## Homo sapiens VSTM2L (V-set and transmembrane domain-containing protein 2-like protein)

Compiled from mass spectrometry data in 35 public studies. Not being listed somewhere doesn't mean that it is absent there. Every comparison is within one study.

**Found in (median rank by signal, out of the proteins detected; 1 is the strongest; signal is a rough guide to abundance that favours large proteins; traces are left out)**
  prostate cancer organoids | #900 of 7100 (1 study)
  seminal plasma | #390 of 780 (1 study)
  semen | #750 of 1800 (1 study)
  sputum | #610 of 960 (1 study)
  bronchoalveolar lavage fluid | #940 of 2000 (1 study)
  iPSC-derived dopaminergic neurons | #2100 of 8800 (1 study)
  iPSC-derived cardioids | #1700 of 4600 (1 study)
  alveolar type 2 epithelial cells | #1500 of 2600 (1 study)
  neurons | #2400 of 5800 (1 study)
  pancreatic neuroendocrine neoplasm | #3200 of 7000 (1 study)
  iPSC-derived neurons | #3300 of 7500 (2 studies, 1200 to 5400)
  lung | #4200 of 8800 (1 study)
  double-positive cells | #3400 of 5800 (1 study)
  MIA PaCa-2 cells | #3600 of 6100 (1 study)
  prefrontal cortex | #4400 of 8500 (1 study)
  cortical organoids | #3700 of 6100 (1 study)
  cerebral organoids | #4100 of 6100 (1 study)
  sperm | #4300 of 6300 (2 studies, 2800 to 5900)
  iPSC-derived neural cells | #5100 of 8300 (1 study)
  iPSC-derived neuronal cells | #5100 of 7600 (1 study)

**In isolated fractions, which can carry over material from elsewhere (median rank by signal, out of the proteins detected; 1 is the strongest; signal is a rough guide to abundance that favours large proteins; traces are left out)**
  HBEC34-KT cells, culture medium | #420 of 5000 (1 study)
  nasal epithelial cells, mucus | #400 of 4000 (1 study)
  NB-19 cells, culture medium | #180 of 750 (1 study)
  AsPC-1 cells, culture medium | #280 of 1300 (1 study)
  bronchial epithelial cells, mucus | #500 of 4000 (1 study)
  pancreatic ductal adenocarcinoma cells, secretome | #770 of 3100 (1 study)

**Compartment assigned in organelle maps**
  nucleus | NCI-H1568 cells, NCI-H2009 cells, NCI-H727 cells

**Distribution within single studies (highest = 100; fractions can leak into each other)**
  SK-BR-3 cells 100, HCC1187 cells 95, HCC1954 cells 81, HCC1937 cells 51, down to MCF7 cells 23
  MDA-MB-157 cells 100, SUM149PT cells 20, HCC1143 cells 19, BT-20 cells 19, down to MCF7 cells 11
  MDA-MB-468 cells 100, MDA-MB-231 cells 78, HCC1937 cells 53, SUM185PE cells 51, down to MDA-MB-453 cells 27

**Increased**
  cortical organoids (IDMA medium) vs undifferentiated iPSCs, in 10-week cortical organoids differentiated from human induced pluripotent stem cells vs human induced pluripotent stem cells (UCLiOO017-A-1 line): quantified only in IDMA organoid (n=3)
  FBL knockdown vs scrambled control, 48 h, in cultured human cells: 1.7× (n=3)
  STM METTL3 inhibitor vs DMSO, in secreted proteins in conditioned medium of cultured human cells: 1.9× (n=4)
  STM METTL3 inhibitor vs DMSO, in cultured human cells: 1.7× (n=4)
  14 days of differentiation (PBS) vs undifferentiated, in human neural stem cells differentiated in culture for 14 days vs human neural stem cells in culture: 1.6× (n=3)
  day 17 of differentiation vs day 0, in human induced pluripotent stem cells differentiated into keratinocytes in culture: quantified only in Day 17 (n=5)
  palbociclib (7 days) vs DMSO, in serum-containing medium, in human MDA-MB-231 breast cancer cells: 3.3× (n=2)
  palbociclib (7 days) vs DMSO, serum-free medium for the last 24 h, in human MDA-MB-231 breast cancer cells: 2.8× (n=3)
  palbociclib (7 days) vs DMSO, in serum-free culture medium of human MDA-MB-231 breast cancer cells: 2× (n=3)
  chloroquine vs untreated, in small extracellular vesicles from human triple-negative breast cancer cells: 1.3× (n=3)

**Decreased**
  passage 0 vs day 17 of differentiation, in human induced pluripotent stem cells differentiated into keratinocytes in culture: quantified only in Day 17 (n=5)
  squamous cell carcinoma vs adenocarcinoma, in early-stage non-small cell lung cancer tumours: 2.3× (n=32)
  day 120 vs day 40 in hSYN1::dTomato+ neurons, in hSYN1::dTomato-positive cells FACS-sorted from telencephalic organoids grown from human H9 dual reporter stem cells: 2.6× (n=3)

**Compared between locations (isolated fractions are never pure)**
  hSYN1::dTomato+ neurons vs SOX2::EGFP+ progenitors at day 40, in Homo sapiens: 3.6× higher (n=3)
  hSYN1::dTomato+ neurons vs SOX2::EGFP+ progenitors at day 60, in Homo sapiens: 10× higher (n=3)